## nop12 – Nucleolar protein 12, Schizosaccharomyces pombe

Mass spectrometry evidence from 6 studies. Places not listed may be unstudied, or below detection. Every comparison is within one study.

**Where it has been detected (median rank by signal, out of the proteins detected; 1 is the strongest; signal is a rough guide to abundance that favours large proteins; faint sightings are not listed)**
• cultured cells — #1300 of 3000 (2 studies, 1100 to 1600)

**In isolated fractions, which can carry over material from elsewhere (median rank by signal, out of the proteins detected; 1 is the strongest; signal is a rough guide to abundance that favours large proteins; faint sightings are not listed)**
• cultured cells, culture medium — #590 of 2800 (1 study)

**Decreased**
• phosphate-free medium for 4 h vs before starvation — Schizosaccharomyces pombe whole-cell lysates — 1.8x
• phosphate-free medium for 8 h vs before starvation — Schizosaccharomyces pombe whole-cell lysates — 2.8x
• phosphate-free medium for 12 h vs before starvation — Schizosaccharomyces pombe whole-cell lysates — 3x
• phosphate-free medium for 24 h vs before starvation — Schizosaccharomyces pombe whole-cell lysates — 2.8x
• phosphate starvation for 12 h vs phosphate-replete medium — culture medium of Schizosaccharomyces pombe cells grown in defined synthetic medium for 12 h — 2x (n=3)

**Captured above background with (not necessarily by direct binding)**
• Hap2-GFP pull-down vs untagged control — anti-GFP pull-downs from fission yeast cells — quantified only in Hap2-GFP bait (n=3)
• Bin3-Protein A pull-down vs untagged control pull-down — Protein A pull-downs from Schizosaccharomyces pombe cells — quantified only in Bin3 bait (n=2)